2,6-Dimethoxybenzoic acid

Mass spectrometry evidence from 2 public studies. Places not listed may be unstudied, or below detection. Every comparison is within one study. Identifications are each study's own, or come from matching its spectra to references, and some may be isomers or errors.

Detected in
feces (Homo sapiens) [1 study]
cecal contents (Mus musculus with Bacteroides thetaiotaomicron) [1 study]
cecal contents (Mus musculus with Clostridium sporogenes) [1 study]
cecal contents (Mus musculus with Anaerostipes sp.) [1 study]
cecal contents (Mus musculus with Citrobacter portucalensis) [1 study]
feces (Mus musculus with Bacteroides thetaiotaomicron with Collinsella aerofaciens with Eubacterium rectale with Parabacteroides distasonis with Edwardsiella tarda) [1 study]
feces (Mus musculus with Clostridium sporogenes) [1 study]
feces (Mus musculus with Anaerostipes sp.) [1 study]
feces (Mus musculus with Citrobacter portucalensis) [1 study]
blood serum (Mus musculus) [1 study]
blood serum (Mus musculus with Bacteroides thetaiotaomicron with Collinsella aerofaciens with Eubacterium rectale with Parabacteroides distasonis with Edwardsiella tarda) [1 study]
blood serum (Mus musculus with Bacteroides thetaiotaomicron with Collinsella aerofaciens with Eubacterium rectale with Parabacteroides distasonis with Edwardsiella tarda with Clostridium sporogenes) [1 study]
blood serum (Mus musculus with Bacteroides thetaiotaomicron) [1 study]
blood serum (Mus musculus with Clostridium sporogenes) [1 study]
blood serum (Mus musculus with Anaerostipes sp.) [1 study]
blood serum (Mus musculus with Citrobacter portucalensis) [1 study]

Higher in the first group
serum of adult male Swiss Webster mice | conventional microbiota vs germ-free | 2.5x (n=3)
cecal contents of adult male Swiss Webster mice | Clostridium sporogenes mono-colonization vs germ-free | 2.2x (n=4)

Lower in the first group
cecal contents of adult male Swiss Webster mice | six-member bacterial community vs germ-free | 1.8x (n=9)
feces of adult male Swiss Webster mice | conventional microbiota vs germ-free | 5.2x (n=3)